## At1g72640 (At1g72640), Arabidopsis thaliana

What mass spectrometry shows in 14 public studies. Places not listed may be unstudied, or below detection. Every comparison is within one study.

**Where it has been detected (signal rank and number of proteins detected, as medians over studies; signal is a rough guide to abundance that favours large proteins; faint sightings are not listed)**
• seedling  no. 2100 of 5800 (5 studies, 1800 to 2800)
• leaf  no. 1800 of 3100 (4 studies, 700 to 2000)
• whole plant  no. 2600 of 4600 (3 studies, 2500 to 3500)

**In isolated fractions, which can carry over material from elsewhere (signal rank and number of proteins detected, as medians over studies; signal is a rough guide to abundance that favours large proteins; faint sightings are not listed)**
• shoot, thylakoids  no. 440 of 2600 (1 study)

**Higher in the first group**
• whole seedlings of Arabidopsis thaliana Col-0 grown 3 days in the dark; 48 h white light vs 0 h (etiolated): 3.7-fold (n=3)
• whole seedlings of Arabidopsis thaliana Col-0 grown 3 days in the dark; 72 h white light vs 0 h (etiolated): 8.9-fold (n=3)
• whole seedlings of Arabidopsis thaliana Col-0 grown 3 days in the dark; 96 h white light vs 0 h (etiolated): 4.6-fold (n=3)

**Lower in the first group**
• seedlings of Arabidopsis thaliana Col-0; 150 mM NaCl for 2 days vs untreated, in Col-0: 2.2-fold (n=3)
• 6-day-old Arabidopsis thaliana Col-0 seedlings; lincomycin vs untreated, in Col-0: quantified only in Col-0 control (n=3)
• Arabidopsis thaliana Col-0 plants; nitrogen starvation vs control with nitrogen: 6.6-fold (n=4)
• Arabidopsis thaliana plants; nitrogen starvation vs control with nitrogen, in atg5 knockout: 1.5-fold (n=4)
• Arabidopsis thaliana plants; nitrogen starvation vs control with nitrogen, in atg7 knockout: 5.9-fold (n=4)
• Arabidopsis thaliana plants; nitrogen starvation vs control with nitrogen, in atg8 nine-gene mutant: quantified only in atg8 control (n=4)